# Magnesium transporter MRS2 homolog, mitochondrial (Mrs2) in Rattus norvegicus

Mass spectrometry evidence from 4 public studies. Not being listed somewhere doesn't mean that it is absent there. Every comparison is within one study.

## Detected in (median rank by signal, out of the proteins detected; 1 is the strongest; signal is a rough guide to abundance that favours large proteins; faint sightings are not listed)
* heart	#3800 of 6700 (1 study)
* left ventricle	#3500 of 5400 (1 study)
* INS-1E cells	#5800 of 10000 (1 study)

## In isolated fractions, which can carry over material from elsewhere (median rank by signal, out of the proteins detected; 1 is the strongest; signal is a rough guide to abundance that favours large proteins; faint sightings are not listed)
* INS-1E cells, nucleus	#1800 of 9300 (1 study)

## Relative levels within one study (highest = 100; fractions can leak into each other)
* fractions of INS-1E cells: nucleus 100, membranes 17, whole 11

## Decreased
* NHE6 knockout vs wild type — hippocampus of 8.5-month-old male rats — 1.4x (n=7)

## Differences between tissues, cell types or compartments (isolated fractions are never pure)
* nucleus vs total lysate — Rattus norvegicus INS-1E cells — 8.5x higher (n=3)